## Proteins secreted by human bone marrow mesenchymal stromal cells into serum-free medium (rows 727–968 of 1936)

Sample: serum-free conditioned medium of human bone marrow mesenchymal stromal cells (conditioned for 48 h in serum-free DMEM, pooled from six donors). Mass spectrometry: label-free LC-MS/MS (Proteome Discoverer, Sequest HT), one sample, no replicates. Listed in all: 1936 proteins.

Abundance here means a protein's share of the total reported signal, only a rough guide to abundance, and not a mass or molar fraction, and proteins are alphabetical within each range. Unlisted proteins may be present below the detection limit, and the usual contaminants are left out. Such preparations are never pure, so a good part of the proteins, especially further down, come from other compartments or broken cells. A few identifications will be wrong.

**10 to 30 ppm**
gene	protein_name	known_location
AAMP	Angio-associated migratory cell protein	cell membrane and cytoplasm
AARS1	Alanine--tRNA ligase, cytoplasmic	cytoplasm and nucleus
ACAT2	Acetyl-CoA acetyltransferase, cytosolic	cytoplasm and cytosol
ACTC1	Actin, alpha cardiac muscle 1	cytoplasm and cytoskeleton
ACTR1A	Alpha-centractin	cytoplasm and cytoskeleton
ADI1	Acireductone dioxygenase	cytoplasm and nucleus
ADPRS	ADP-ribosylhydrolase ARH3	nucleus and cytoplasm
AHCY	Adenosylhomocysteinase	cytoplasm and melanosome
AIMP1	Aminoacyl tRNA synthase complex-interacting multifunctional protein 1	nucleus and cytoplasm
AK1	Adenylate kinase isoenzyme 1	cytoplasm
ALAD	Delta-aminolevulinic acid dehydratase	cytoplasm and cytosol
ALDOC	Fructose-bisphosphate aldolase C	
ANGPTL4	Angiopoietin-related protein 4	secreted and extracellular space
AP2A1	AP-2 complex subunit alpha-1	cell membrane and membrane
APEX1	DNA repair nuclease/redox regulator APEX1	nucleus and nucleolus
API5	Apoptosis inhibitor 5	nucleus and cytoplasm
APOE	Apolipoprotein E	secreted and extracellular space
ARPC5	Actin-related protein 2/3 complex subunit 5	cytoplasm and cytoskeleton
ATIC	Bifunctional purine biosynthesis protein ATIC	cytoplasm and cytosol
ATP5F1B	ATP synthase F(1) complex subunit beta, mitochondrial	mitochondrion
ATP6AP2	Renin receptor	endoplasmic reticulum and lysosome
ATXN2L	Ataxin-2-like protein	membrane and cytoplasm
BCAT1	Branched-chain-amino-acid aminotransferase, cytosolic	cytoplasm
BOLA2	BolA-like protein 2	cytoplasm and nucleus
BSG	Basigin	melanosome and cell membrane
BTD	Biotinidase	secreted and extracellular space
C1QTNF3	Complement C1q tumor necrosis factor-related protein 3	secreted
C1RL	Complement C1r subcomponent-like protein	secreted
CAPN1	Calpain-1 catalytic subunit	cytoplasm and cell membrane
CAPN2	Calpain-2 catalytic subunit	cytoplasm and cell membrane
CAPRIN1	Caprin-1	cytoplasm and cytoplasmic ribonucleoprotein granule
CARS1	Cysteine--tRNA ligase, cytoplasmic	cytoplasm
CAVIN1	Caveolae-associated protein 1	membrane and caveola
CBX1	Chromobox protein homolog 1	nucleus
CCT4	T-complex protein 1 subunit delta	cytoplasm and melanosome
CCT5	T-complex protein 1 subunit epsilon	cytoplasm and cytoskeleton
CCT7	T-complex protein 1 subunit eta	cytoplasm
CDC42	Cell division control protein 42 homolog	cell membrane and cytoplasm
CFD	Complement factor D	secreted
CHD4	Chromodomain-helicase-DNA-binding protein 4	nucleus and cytoplasm
CHMP5	Charged multivesicular body protein 5	cytoplasm and cytosol
CIRBP	Cold-inducible RNA-binding protein	nucleus and nucleoplasm
CLN5	Bis(monoacylglycero)phosphate synthase CLN5	lysosome and membrane
COL10A1	Collagen alpha-1(X) chain	secreted and extracellular space
COPA	Coatomer subunit alpha	cytoplasm and Golgi
COPB2	Coatomer subunit beta'	cytoplasm and cytosol
COPG1	Coatomer subunit gamma-1	cytoplasm and Golgi
COX6B1	Cytochrome c oxidase subunit 6B1	mitochondrion
CRABP2	Cellular retinoic acid-binding protein 2	cytoplasm and endoplasmic reticulum
CRIP2	Cysteine-rich protein 2	
CRK	Adapter molecule crk	cytoplasm and cell membrane
CRKL	Crk-like protein	
CRTAP	Cartilage-associated protein	secreted and extracellular space
CSTF1	Cleavage stimulation factor subunit 1	nucleus
CTSF	Cathepsin F	lysosome
DBN1	Drebrin	cytoplasm and cell projection
DCPS	m7GpppX diphosphatase	cytoplasm and nucleus
DCTN1	Dynactin subunit 1	cytoplasm and cytoskeleton
DCTN2	Dynactin subunit 2	cytoplasm and cytoskeleton
DDAH2	Putative hydrolase DDAH2	cytoplasm and mitochondrion
DLG1	Disks large homolog 1	cell membrane and basolateral cell membrane
DLG2	Disks large homolog 2	cell membrane and postsynaptic density
DNAJB11	DnaJ homolog subfamily B member 11	endoplasmic reticulum
DNAJC3	DnaJ homolog subfamily C member 3	endoplasmic reticulum
DYNC1H1	Cytoplasmic dynein 1 heavy chain 1	cytoplasm and cytoskeleton
DYNC1LI2	Cytoplasmic dynein 1 light intermediate chain 2	cytoplasm and cytoskeleton
ECM2	Extracellular matrix protein 2	secreted and extracellular space
EEA1	Early endosome antigen 1	cytoplasm and early endosome membrane
EFNA5	Ephrin-A5	cell membrane and membrane
EGFR	Epidermal growth factor receptor	cell membrane and endoplasmic reticulum
EIF2S3	Eukaryotic translation initiation factor 2 subunit 3	cytoplasm and cytosol
EIF3A	Eukaryotic translation initiation factor 3 subunit A	cytoplasm
EIF3B	Eukaryotic translation initiation factor 3 subunit B	cytoplasm and stress granule
EIF3G	Eukaryotic translation initiation factor 3 subunit G	cytoplasm and nucleus
EIF3I	Eukaryotic translation initiation factor 3 subunit I	cytoplasm
EIF3J	Eukaryotic translation initiation factor 3 subunit J	cytoplasm
EIF4B	Eukaryotic translation initiation factor 4B	
ENOPH1	Enolase-phosphatase E1	cytoplasm and nucleus
ENSEMBL:ENSBTAP00000031360	(Bos taurus) 55 kDa protein	
ENSEMBL:ENSBTAP00000032840	(Bos taurus) similar to apolipoprotein B, partial	
ENSEMBL:ENSBTAP00000033053	(Bos taurus) 15 kDa protein	
ENSEMBL:ENSBTAP00000034412	(Bos taurus) similar to C4b-binding protein alpha chain	
EPRS1	Bifunctional glutamate/proline--tRNA ligase	cytoplasm and cytosol
EWSR1	RNA-binding protein EWS	nucleus and cytoplasm
F11	Coagulation factor XI	secreted
FAH	Fumarylacetoacetase	
FAM20A	Pseudokinase FAM20A	secreted and Golgi
FAP	Prolyl endopeptidase FAP	cell surface and cell membrane
FBLN7	Fibulin-7	secreted and extracellular space
FERMT2	Fermitin family homolog 2	cytoplasm and cell cortex
FHL2	Four and a half LIM domains protein 2	cytoplasm and nucleus
FKBP2	Peptidyl-prolyl cis-trans isomerase FKBP2	endoplasmic reticulum
FKBP3	Peptidyl-prolyl cis-trans isomerase FKBP3	nucleus
FKBP4	Peptidyl-prolyl cis-trans isomerase FKBP4	cytoplasm and cytosol
GAS1	Growth arrest-specific protein 1	cell membrane
GATD3B	Glutamine amidotransferase-like class 1 domain-containing protein 3B, mitochondrial	
GBP1	Guanylate-binding protein 1	cytoplasmic vesicle membrane and Golgi
GGCT	Gamma-glutamylcyclotransferase	
GLRX	Glutaredoxin-1	cytoplasm
GM2A	Ganglioside GM2 activator	lysosome
GMFB	Glia maturation factor beta	
GYG1	Glycogenin-1	cytoplasm and nucleus
H1-5	Histone H1.5	nucleus and chromosome
H3-3A	Histone H3.3	nucleus and chromosome
HAGH	Hydroxyacylglutathione hydrolase, mitochondrial	mitochondrion and cytoplasm
HDHD2	Haloacid dehalogenase-like hydrolase domain-containing protein 2	
HINT1	Adenosine 5'-monophosphoramidase HINT1	cytoplasm and nucleus
HK1	Hexokinase-1	mitochondrion and cytoplasm
HLA-A	HLA class I histocompatibility antigen, A alpha chain	cell membrane and endoplasmic reticulum
HLA-C	HLA class I histocompatibility antigen, C alpha chain	cell membrane and endoplasmic reticulum
HMGB2	High mobility group protein B2	nucleus and chromosome
HNRNPM	Heterogeneous nuclear ribonucleoprotein M	nucleus and nucleolus
HNRNPU	Heterogeneous nuclear ribonucleoprotein U	nucleus and chromosome
HNRNPUL1	Heterogeneous nuclear ribonucleoprotein U-like protein 1	nucleus
HPRT1	Hypoxanthine-guanine phosphoribosyltransferase	cytoplasm
IAH1	Isoamyl acetate-hydrolyzing esterase 1 homolog	
IDS	Iduronate 2-sulfatase	lysosome
ITGA5	Integrin alpha-5	cell membrane and cell junction
ITIH5	Inter-alpha-trypsin inhibitor heavy chain H5	secreted
JPT1	Jupiter microtubule associated homolog 1	nucleus and cytoplasm
KPNB1	Importin subunit beta-1	cytoplasm and nucleus
KRT20	Keratin, type I cytoskeletal 20	cytoplasm
LAP3	Cytosol aminopeptidase	cytoplasm
LAYN	Layilin	membrane
LDLR	Low-density lipoprotein receptor	cell membrane and membrane
LIN7C	Protein lin-7 homolog C	cell membrane and basolateral cell membrane
LPP	Lipoma-preferred partner	nucleus and cytoplasm
LRRC59	Leucine-rich repeat-containing protein 59	microsome membrane and endoplasmic reticulum
MAN2B1	Lysosomal alpha-mannosidase	lysosome
MAN2B2	Epididymis-specific alpha-mannosidase	secreted
MAP1A	Microtubule-associated protein 1A	cytoplasm and cytoskeleton
MAPK1	Mitogen-activated protein kinase 1	cytoplasm and cytoskeleton
MATN2	Matrilin-2	secreted
MBTPS1	Membrane-bound transcription factor site-1 protease	endoplasmic reticulum and Golgi
MCAM	Cell surface glycoprotein MUC18	membrane
ME1	NADP-dependent malic enzyme	cytoplasm
MET	Hepatocyte growth factor receptor	membrane and secreted
MPRIP	Myosin phosphatase Rho-interacting protein	cytoplasm and cytoskeleton
MVP	Major vault protein	cytoplasm and nucleus
MYG1	MYG1 exonuclease	nucleus and nucleoplasm
NAGK	N-acetyl-D-glucosamine kinase	
NAP1L1	Nucleosome assembly protein 1-like 1	nucleus and melanosome
NASP	Nuclear autoantigenic sperm protein	cytoplasm and nucleus
NECTIN2	Nectin-2	cell membrane
NEFM	Neurofilament medium polypeptide	cytoplasm and cytoskeleton
NEXN	Nexilin	cytoplasm and cytoskeleton
NOMO2	BOS complex subunit NOMO2	endoplasmic reticulum
NONO	Non-POU domain-containing octamer-binding protein	nucleus and nucleolus
NSFL1C	NSFL1 cofactor p47	nucleus and Golgi
NT5E	5'-nucleotidase	cell membrane
OLFM2	Noelin-2	secreted and synapse
OLFML2A	Olfactomedin-like protein 2A	secreted
PAICS	Bifunctional phosphoribosylaminoimidazole carboxylase/phosphoribosylaminoimidazole succinocarboxamide synthetase	
PALM2AKAP2	PALM2-AKAP2 fusion protein	apical cell membrane
PCBP1	Poly(rC)-binding protein 1	nucleus and cytoplasm
PCDHGC3	Protocadherin gamma-C3	cell membrane
PCNA	Proliferating cell nuclear antigen	nucleus
PDAP1	28 kDa heat- and acid-stable phosphoprotein	
PDCD5	Programmed cell death protein 5	
PDCD6IP	Programmed cell death 6-interacting protein	cytoplasm and cytosol
PDLIM1	PDZ and LIM domain protein 1	cytoplasm and cytoskeleton
PFN2	Profilin-2	cytoplasm and cytoskeleton
PGD	6-phosphogluconate dehydrogenase, decarboxylating	cytoplasm
PHPT1	14 kDa phosphohistidine phosphatase	cytoplasm
PITPNB	Phosphatidylinositol transfer protein beta isoform	Golgi and endoplasmic reticulum
PLAUR	Urokinase plasminogen activator surface receptor	cell membrane and cell projection
PODN	Podocan	secreted and extracellular space
POFUT2	GDP-fucose protein O-fucosyltransferase 2	endoplasmic reticulum and Golgi
PPA2	Inorganic pyrophosphatase 2, mitochondrial	mitochondrion
PPP2R1A	Serine/threonine-protein phosphatase 2A 65 kDa regulatory subunit A alpha isoform	cytoplasm and nucleus
PRDX3	Thioredoxin-dependent peroxide reductase, mitochondrial	mitochondrion and cytoplasm
PRDX5	Peroxiredoxin-5, mitochondrial	mitochondrion and cytoplasm
PRKAR1A	cAMP-dependent protein kinase type I-alpha regulatory subunit	cell membrane
PROS1	Vitamin K-dependent protein S	secreted
PRPF19	Pre-mRNA-processing factor 19	nucleus and nucleoplasm
PRSS12	Neurotrypsin	secreted
PSMB7	Proteasome subunit beta type-7	cytoplasm and nucleus
PSPH	Phosphoserine phosphatase	cytoplasm and cytosol
PTGR1	Prostaglandin reductase 1	cytoplasm
PTN	Pleiotrophin	secreted
PTPRS	Receptor-type tyrosine-protein phosphatase S	cell membrane and cell projection
PYGB	Glycogen phosphorylase, brain form	
PYGL	Glycogen phosphorylase, liver form	cytoplasm and cytosol
RACK1	Small ribosomal subunit protein RACK1	cell membrane and cytoplasm
RAD23A	UV excision repair protein RAD23 homolog A	nucleus
RANBP1	Ran-specific GTPase-activating protein	
RAP1B	Ras-related protein Rap-1b	cell membrane and cytoplasm
RARRES1	Retinoic acid receptor responder protein 1	membrane and secreted
RBM8A	RNA-binding protein 8A	nucleus and cytoplasm
RO60	RNA-binding protein RO60	cytoplasm
RPS12	Small ribosomal subunit protein eS12	cytoplasm and nucleus
RPS16	Small ribosomal subunit protein uS9	cytoplasm and nucleus
RUVBL1	RuvB-like 1	nucleus and nucleoplasm
S100A16	Protein S100-A16	nucleus and nucleolus
SCP2	Sterol carrier protein 2	peroxisome and cytoplasm
SDC1	Syndecan-1	membrane and secreted
SDC4	Syndecan-4	membrane and secreted
SEC24C	Protein transport protein Sec24C	cytoplasmic vesicle and copii-coated vesicle membrane
SELENBP1	Methanethiol oxidase	nucleus and cytoplasm
SEPHS1	Selenide, water dikinase 1	cell membrane and nucleus
SEPTIN2	Septin-2	cytoplasm and cytoskeleton
SF3A1	Splicing factor 3A subunit 1	nucleus
SF3B1	Splicing factor 3B subunit 1	nucleus
SF3B2	Splicing factor 3B subunit 2	nucleus
SGSH	N-sulphoglucosamine sulphohydrolase	lysosome
SKP1	S-phase kinase-associated protein 1	
SMOC1	SPARC-related modular calcium-binding protein 1	secreted and extracellular space
SND1	Staphylococcal nuclease domain-containing protein 1	cytoplasm and nucleus
SNRNP200	U5 small nuclear ribonucleoprotein 200 kDa helicase	nucleus
SNRPD1	Small nuclear ribonucleoprotein Sm D1	cytoplasm and cytosol
SNRPD3	Small nuclear ribonucleoprotein Sm D3	cytoplasm and cytosol
SNRPE	Small nuclear ribonucleoprotein E	cytoplasm and cytosol
SPON2	Spondin-2	secreted and extracellular space
SPTBN4	Spectrin beta chain, non-erythrocytic 4	cytoplasm and cytoskeleton
SRPX	Sushi repeat-containing protein SRPX	cell surface
STAM	Signal transducing adapter molecule 1	cytoplasm and early endosome membrane
STAT1	Signal transducer and activator of transcription 1-alpha/beta	cytoplasm and nucleus
STIP1	Stress-induced-phosphoprotein 1	cytoplasm and nucleus
SUMO2	Small ubiquitin-related modifier 2	nucleus and pml body
SUSD5	Sushi domain-containing protein 5	membrane
TBCB	Tubulin-folding cofactor B	cytoplasm and cytoskeleton
TCN2	Transcobalamin-2	secreted
TCP1	T-complex protein 1 subunit alpha	cytoplasm and cytosol
TES	Testin	cytoplasm and cell junction
TFPI	Tissue factor pathway inhibitor	secreted and microsome membrane
THOP1	Thimet oligopeptidase	cytoplasm
TMOD3	Tropomodulin-3	cytoplasm and cytoskeleton
TNKS1BP1	182 kDa tankyrase-1-binding protein	nucleus and cytoplasm
TPM2	Tropomyosin beta chain	cytoplasm and cytoskeleton
TSN	Translin	cytoplasm and nucleus
TWF1	Twinfilin-1	cytoplasm and cytoskeleton
TXNL1	Thioredoxin-like protein 1	cytoplasm and nucleus
UBA1	Ubiquitin-like modifier-activating enzyme 1	cytoplasm and mitochondrion
UBE2I	SUMO-conjugating enzyme UBC9	nucleus and cytoplasm
UBE2V1	Ubiquitin-conjugating enzyme E2 variant 1	nucleus
UFM1	Ubiquitin-fold modifier 1	nucleus and cytoplasm
USP14	Ubiquitin carboxyl-terminal hydrolase 14	cytoplasm and cell membrane
USP5	Ubiquitin carboxyl-terminal hydrolase 5	cytoplasm and stress granule
VAPA	Vesicle-associated membrane protein-associated protein A	endoplasmic reticulum and cell membrane
VASP	Vasodilator-stimulated phosphoprotein	cytoplasm and cytoskeleton
XRCC5	X-ray repair cross-complementing protein 5	nucleus and nucleolus
XRCC6	X-ray repair cross-complementing protein 6	nucleus and chromosome